**ORM1 (Alpha-1-acid glycoprotein) in Bos taurus [Q3SZR3]**

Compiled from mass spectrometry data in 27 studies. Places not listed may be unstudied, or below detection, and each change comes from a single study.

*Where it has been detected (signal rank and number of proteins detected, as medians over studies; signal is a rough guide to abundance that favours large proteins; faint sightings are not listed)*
• vitreous humor; rank 22 of 1200 (1 study)
• testis; rank 72 of 4400 (1 study)
• blood plasma; rank 25 of 180 (1 study)
• rumen wall; rank 46 of 560 (1 study)
• blood serum; rank 39 of 400 (1 study)
• milk; rank 45 of 410 (2 studies, 33 to 57)
• milk (Bos mutus with Bos taurus); rank 63 of 410 (1 study)
• kefir (microbial community with Bos taurus); rank 66 of 390 (1 study)
• corpus luteum; rank 160 of 1700 (1 study)
• liver; rank 140 of 720 (1 study)
• anterior pituitary; rank 400 of 3800 (1 study)
• 8-12 cell embryo; rank 260 of 1600 (1 study)
• submandibular gland; rank 380 of 3100 (1 study)
• kidney; rank 520 of 5200 (1 study)
• Brie cheese (microbial community with Bos taurus); rank 330 of 1400 (1 study)
• oocytes; rank 240 of 560 (1 study)
• blastocyst; rank 480 of 2300 (1 study)
• 4-6 cell embryo; rank 410 of 1600 (1 study)
• rumen epithelium; rank 760 of 3000 (1 study)
• cumulus cells; rank 650 of 2100 (1 study)
• skeletal muscle; rank 440 of 940 (1 study)
• sperm; rank 1300 of 2500 (1 study)
• embryo; rank 1100 of 1700 (1 study)
• arcuate nucleus; rank 2100 of 4300 (1 study)

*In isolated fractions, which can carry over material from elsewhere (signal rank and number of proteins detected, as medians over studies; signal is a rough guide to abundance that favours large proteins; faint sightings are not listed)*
• fetal bovine serum, small extracellular vesicles; rank 27 of 800 (1 study)
• milk, extracellular vesicles; rank 29 of 490 (1 study)
• blood serum, filter-retained particles; rank 83 of 1100 (1 study)
• wastewater, soluble fraction (Homo sapiens with Sus scrofa with Gallus gallus with Bos taurus with Rattus norvegicus with Mus musculus); rank 100 of 620 (1 study)
• BL20 cells, extracellular vesicles (Bos taurus with Theileria annulata); rank 130 of 810 (1 study)
• ovarian cortex, decellularized extracellular matrix; rank 480 of 1900 (1 study)
• ovarian medulla, decellularized extracellular matrix; rank 640 of 2200 (1 study)

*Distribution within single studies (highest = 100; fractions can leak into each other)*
• 8-12 cell embryo 100, 4-6 cell embryo 69, blastocyst 9

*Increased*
• TNFα/IL-6/sIL-6R cytokines vs untreated — culture medium of knee articular cartilage explants from 1-2-week-old calves — 110-fold (n=3)
• injury plus cytokines vs untreated — culture medium of knee articular cartilage explants from 1-2-week-old calves — 150-fold (n=3)

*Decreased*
• dexamethasone vs untreated — culture medium of knee articular cartilage explants from 1-2-week-old calves — 9.4-fold (n=3)
• heat inactivation after EV depletion vs no heat inactivation — small extracellular vesicles isolated by ultracentrifugation from foetal bovine serum — 4.2-fold (n=3)
• heat inactivation after EV depletion vs heat inactivation before EV depletion — small extracellular vesicles isolated by ultracentrifugation from foetal bovine serum — 6.6-fold (n=3)